## Lysosome immunoprecipitation proteome from TECPR2-mutant human 293T cells (1 to 173 of 346)

Lysosomes were isolated by anti-HA immunoprecipitation from cells expressing HA-tagged TMEM192, a lysosomal membrane protein, and compared with a FLAG-tagged TMEM192 background control. The cells carry a CRISPR-made truncation in TECPR2, the gene mutated in hereditary sensory and autonomic neuropathy 9, which is needed for lysosomal clearance of autophagosomes.

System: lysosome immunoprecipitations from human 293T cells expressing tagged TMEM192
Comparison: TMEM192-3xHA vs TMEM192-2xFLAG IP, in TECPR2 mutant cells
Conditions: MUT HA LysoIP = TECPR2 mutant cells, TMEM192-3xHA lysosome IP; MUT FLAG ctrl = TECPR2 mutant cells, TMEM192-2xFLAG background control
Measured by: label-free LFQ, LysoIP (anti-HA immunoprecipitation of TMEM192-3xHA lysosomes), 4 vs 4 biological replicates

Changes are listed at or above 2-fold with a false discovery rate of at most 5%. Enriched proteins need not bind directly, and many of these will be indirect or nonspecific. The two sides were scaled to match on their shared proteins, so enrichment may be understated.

Of 1757 proteins tested, 346 were enriched.

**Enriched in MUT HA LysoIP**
GAA (Lysosomal alpha-glucosidase) | 7200x, q=3e-09
HEXA (Beta-hexosaminidase subunit alpha) | 5900x, q=5e-11
MAN2B1 (Lysosomal alpha-mannosidase) | 5700x, q=1e-09
GNS (N-acetylglucosamine-6-sulfatase) | 3100x, q=1e-10
HEXB (Beta-hexosaminidase subunit beta) | 1900x, q=5e-08
GLB1 (Beta-galactosidase) | 1300x, q=2e-07
TPP1 (Tripeptidyl-peptidase 1) | 1300x, q=1e-09
CPVL (Probable serine carboxypeptidase CPVL) | 1200x, q=5e-09
PLD3 (5'-3' exonuclease PLD3) | 960x, q=5e-08
CTSA (Lysosomal protective protein) | 850x, q=1e-10
DNASE2 (Deoxyribonuclease-2-alpha) | 790x, q=1e-10
LAMTOR3 (Ragulator complex protein LAMTOR3) | 750x, q=2e-09
GBA1 (Lysosomal acid glucosylceramidase) | 700x, q=1e-07
GGH (Gamma-glutamyl hydrolase) | 610x, q=3e-09
TMEM192 (Transmembrane protein 192) | 610x, q=2e-07
SGSH (N-sulphoglucosamine sulphohydrolase) | 580x, q=2e-07
CTSC (Dipeptidyl peptidase 1) | 520x, q=1e-06
NPC2 (NPC intracellular cholesterol transporter 2) | 470x, q=3e-07
SCARB2 (Lysosome membrane protein 2) | 360x, q=2e-08
LAMTOR2 (Ragulator complex protein LAMTOR2) | 280x, q=3e-08
ATP6V1B2 (V-type proton ATPase subunit B, brain isoform) | 260x, q=1e-10
PSAP (Prosaposin) | 260x, q=2e-06
ASAH1 (Acid ceramidase) | 250x, q=1e-06
ATP6V1C1 (V-type proton ATPase subunit C 1) | 210x, q=3e-07
NPC1 (NPC intracellular cholesterol transporter 1) | 180x, q=1e-07
RRAGC (Ras-related GTP-binding protein C) | 170x, q=2e-10
ACP2 (Lysosomal acid phosphatase) | 170x, q=1e-10
TSPAN6 (Tetraspanin-6) | 160x, q=3e-08
LGMN (Legumain) | 140x, q=9e-05
TOM1 (Target of Myb1 membrane trafficking protein) | 140x, q=3e-08
CTSD (Cathepsin D) | 140x, q=1e-10
CD63 (CD63 antigen) | 130x, q=2e-06
SDCBP (Syntenin-1) | 130x, q=1e-06
CC2D1A (Coiled-coil and C2 domain-containing protein 1A) | 120x, q=8e-08
ATP6V1H (V-type proton ATPase subunit H) | 120x, q=4e-09
MYO6 (Unconventional myosin-VI) | 90x, q=5e-07
NAPG (Gamma-soluble NSF attachment protein) | 80x, q=3e-06
ATP6V1A (V-type proton ATPase catalytic subunit A) | 79x, q=4e-08
BLMH (Bleomycin hydrolase) | 73x, q=2e-07
LAMTOR1 (Ragulator complex protein LAMTOR1) | 72x, q=2e-08
SPG21 (Maspardin) | 70x, q=9e-08
FLOT1 (Flotillin-1) | 58x, q=1e-05
LGALS3BP (Galectin-3-binding protein) | 53x, q=2e-10
TTYH3 (Protein tweety homolog 3) | 43x, q=0.0004
ARL8B (ADP-ribosylation factor-like protein 8B) | 36x, q=3e-08
RRAGA/RRAGB (Ras-related GTP-binding protein A) | 36x, q=3e-07
LAMP1 (Lysosome-associated membrane glycoprotein 1) | 32x, q=1e-09
SOD1 (Superoxide dismutase [Cu-Zn]) | 29x, q=1e-06
IMPDH2 (Inosine-5'-monophosphate dehydrogenase 2) | 26x, q=2e-08
TOLLIP (Toll-interacting protein) | 25x, q=5e-07
NUCB1 (Nucleobindin-1) | 23x, q=9e-07
SOD2 (Superoxide dismutase [Mn], mitochondrial) | 19x, q=7e-07
SMPDL3B (Acid sphingomyelinase-like phosphodiesterase 3b) | 17x, q=9e-06
GOLGA5 (Golgin subfamily A member 5) | 17x, q=8e-06
STOM (Stomatin) | 16x, q=0.0003
QSOX2 (Sulfhydryl oxidase 2) | 15x, q=9e-07
MON1B (Vacuolar fusion protein MON1 homolog B) | 15x, q=0.0003
FLOT2 (Flotillin-2) | 14x, q=3e-06
CTBS (Di-N-acetylchitobiase) | 14x, q=2e-05
TSPAN3 (Tetraspanin-3) | 14x, q=0.0007
NAPA (Alpha-soluble NSF attachment protein) | 13x, q=2e-08
GOSR1 (Golgi SNAP receptor complex member 1) | 12x, q=2e-05
IFITM3 (Interferon-induced transmembrane protein 3) | 12x, q=4e-06
KIAA2013 (Uncharacterized protein KIAA2013) | 11x, q=2e-05
ATP6V0D1 (V-type proton ATPase subunit d 1) | 11x, q=1e-08
ZFPL1 (Zinc finger protein-like 1) | 11x, q=6e-06
KDELR2 (ER lumen protein-retaining receptor 2) | 11x, q=3e-07
TMED4 (Transmembrane emp24 domain-containing protein 4) | 10x, q=7e-08
CUX1 (Protein CASP) | 10x, q=2e-05
ARL8A (ADP-ribosylation factor-like protein 8A) | 10x, q=7e-05
VPS45 (Vacuolar protein sorting-associated protein 45) | 9.9x, q=7e-07
STX8 (Syntaxin-8) | 9.7x, q=1e-05
NCSTN (Nicastrin) | 9.6x, q=7e-07
NUCB2 (Nucleobindin-2) | 9x, q=3e-06
APP (Amyloid-beta precursor protein) | 8.8x, q=1e-06
ANXA5 (Annexin A5) | 8.3x, q=8e-06
VAMP7 (Vesicle-associated membrane protein 7) | 8.1x, q=1e-05
GDI2 (Rab GDP dissociation inhibitor beta) | 7.9x, q=4e-05
ERGIC2 (Endoplasmic reticulum-Golgi intermediate compartment protein 2) | 7.8x, q=8e-06
HPRT1 (Hypoxanthine-guanine phosphoribosyltransferase) | 7.4x, q=5e-07
CCZ1/CCZ1B (Vacuolar fusion protein CCZ1 homolog) | 7.4x, q=0.0002
CHMP4B (Charged multivesicular body protein 4b) | 7.4x, q=7e-06
DIPK2A (Divergent protein kinase domain 2A) | 7.3x, q=5e-05
GALNT7 (N-acetylgalactosaminyltransferase 7) | 7.1x, q=1e-06
ZDHHC13 (Palmitoyltransferase ZDHHC13) | 7x, q=9e-06
SLC35E1 (Solute carrier family 35 member E1) | 7x, q=3e-06

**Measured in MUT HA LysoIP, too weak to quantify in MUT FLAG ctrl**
PPT1 (Palmitoyl-protein thioesterase 1) | 4/4 replicates
BORCS6 (BLOC-1-related complex subunit 6) | 4/4 replicates
FUCA1 (Tissue alpha-L-fucosidase) | 4/4 replicates
GUSB (Beta-glucuronidase) | 4/4 replicates
AGA (N(4)-(beta-N-acetylglucosaminyl)-L-asparaginase) | 4/4 replicates
ARSA (Arylsulfatase A) | 4/4 replicates
NEU1 (Sialidase-1) | 4/4 replicates
SMPDL3A (Cyclic GMP-AMP phosphodiesterase SMPDL3A) | 4/4 replicates
GALNS (N-acetylgalactosamine-6-sulfatase) | 4/4 replicates
CREG1 (Protein CREG1) | 4/4 replicates
MANBA (Beta-mannosidase) | 4/4 replicates
CTSZ (Cathepsin Z) | 4/4 replicates
TMEM106B (Transmembrane protein 106B) | 4/4 replicates
GM2A (Ganglioside GM2 activator) | 4/4 replicates
ENPP4 (Bis(5'-adenosyl)-triphosphatase ENPP4) | 4/4 replicates
LAMTOR4 (Ragulator complex protein LAMTOR4) | 4/4 replicates
SIAE (Sialate O-acetylesterase) | 4/4 replicates
PLA2G15 (Lysosomal phospholipase A and acyltransferase) | 4/4 replicates
IFI30 (Gamma-interferon-inducible lysosomal thiol reductase) | 4/4 replicates
PPT2 (Lysosomal thioesterase PPT2) | 4/4 replicates
ARSB (Arylsulfatase B) | 4/4 replicates
SMPD1 (Sphingomyelin phosphodiesterase) | 4/4 replicates
CLCN7 (H(+)/Cl(-) exchange transporter 7) | 4/4 replicates
NAGA (Alpha-N-acetylgalactosaminidase) | 4/4 replicates
SLC35F6 (Solute carrier family 35 member F6) | 4/4 replicates
SLC17A5 (Sialin) | 4/4 replicates
NHLRC3 (NHL repeat-containing protein 3) | 4/4 replicates
PIP4P1 (Type 1 phosphatidylinositol 4,5-bisphosphate 4-phosphatase) | 4/4 replicates
RMC1 (Regulator of MON1-CCZ1 complex) | 4/4 replicates
LMBRD1 (Lysosomal cobalamin transport escort protein LMBD1) | 4/4 replicates
SPNS1 (Protein spinster homolog 1) | 4/4 replicates
HPSE (Heparanase) | 4/4 replicates
EDIL3 (EGF-like repeat and discoidin I-like domain-containing protein 3) | 4/4 replicates
RNF167 (E3 ubiquitin-protein ligase RNF167) | 4/4 replicates
LAMTOR5 (Ragulator complex protein LAMTOR5) | 4/4 replicates
STARD3NL (STARD3 N-terminal-like protein) | 4/4 replicates
RNF13 (E3 ubiquitin-protein ligase RNF13) | 4/4 replicates
EPDR1 (Mammalian ependymin-related protein 1) | 4/4 replicates
BLOC1S1 (Biogenesis of lysosome-related organelles complex 1 subunit 1) | 4/4 replicates
STARD3 (StAR-related lipid transfer protein 3) | 4/4 replicates
HOMER2 (Homer protein homolog 2) | 4/4 replicates
SPINT2 (Kunitz-type protease inhibitor 2) | 4/4 replicates
NDFIP2 (NEDD4 family-interacting protein 2) | 4/4 replicates
CTSL (Procathepsin L) | 4/4 replicates
MBLAC2 (Acyl-coenzyme A thioesterase MBLAC2) | 4/4 replicates
SLC38A9 (Neutral amino acid transporter 9) | 4/4 replicates
IDS (Iduronate 2-sulfatase) | 4/4 replicates
GLMP (Glycosylated lysosomal membrane protein) | 4/4 replicates
CTSH (Pro-cathepsin H) | 4/4 replicates
SERPINB6 (Serpin B6) | 4/4 replicates
SPPL2A (Signal peptide peptidase-like 2A) | 4/4 replicates
MFF (Mitochondrial fission factor) | 4/4 replicates
MFSD8 (Major facilitator superfamily domain-containing protein 8) | 4/4 replicates
DNAJC5 (DnaJ homolog subfamily C member 5) | 4/4 replicates
HLA-C (HLA class I histocompatibility antigen, C alpha chain) | 4/4 replicates
ENPEP (Glutamyl aminopeptidase) | 4/4 replicates
SNAPIN (SNARE-associated protein Snapin) | 4/4 replicates
KXD1 (KxDL motif-containing protein 1) | 4/4 replicates
GPNMB (Transmembrane glycoprotein NMB) | 4/4 replicates
NUTF2 (Nuclear transport factor 2) | 4/4 replicates
GALNT3 (Polypeptide N-acetylgalactosaminyltransferase 3) | 4/4 replicates
YIPF3 (Protein YIPF3) | 4/4 replicates
ITM2C (Integral membrane protein 2C) | 4/4 replicates
HGS (Hepatocyte growth factor-regulated tyrosine kinase substrate) | 4/4 replicates
ITM2B (Integral membrane protein 2B) | 4/4 replicates
P2RX4 (P2X purinoceptor 4) | 4/4 replicates
WDR91 (WD repeat-containing protein 91) | 4/4 replicates
COLGALT1 (Procollagen galactosyltransferase 1) | 4/4 replicates
PLPP1 (Phospholipid phosphatase 1) | 4/4 replicates
GABARAPL2 (Gamma-aminobutyric acid receptor-associated protein-like 2) | 4/4 replicates
STAM (Signal transducing adapter molecule 1) | 4/4 replicates
KDELR1 (ER lumen protein-retaining receptor 1) | 4/4 replicates
NID1 (Nidogen-1) | 4/4 replicates
TM7SF3 (Transmembrane 7 superfamily member 3) | 4/4 replicates
ARSK (Arylsulfatase K) | 4/4 replicates
PEX11B (Peroxisomal membrane protein 11B) | 4/4 replicates
SLC15A4 (Solute carrier family 15 member 4) | 4/4 replicates
SPRYD7 (SPRY domain-containing protein 7) | 4/4 replicates
SLC18B1 (MFS-type transporter SLC18B1) | 4/4 replicates
CTSV (Cathepsin L2) | 4/4 replicates
PGAP6 (Post-GPI attachment to proteins factor 6) | 4/4 replicates
NDFIP1 (NEDD4 family-interacting protein 1) | 4/4 replicates
ATRN (Attractin) | 4/4 replicates
GOLM2 (Protein GOLM2) | 4/4 replicates
ATP13A2 (Polyamine-transporting ATPase 13A2) | 4/4 replicates
SLC38A10 (Solute carrier family 38 member 10) | 4/4 replicates
CHST14 (Carbohydrate sulfotransferase 14) | 4/4 replicates

Acid hydrolases (GAA, HEXA, MAN2B1, TPP1, cathepsins) lead the list, and V-ATPase subunits ATP6V1B2 and ATP6V1C1, Ragulator LAMTOR2 and LAMTOR3, and RRAGC mark the cytosolic face of the lysosome. The captured organelles can carry attached endosomal and Golgi-derived membranes.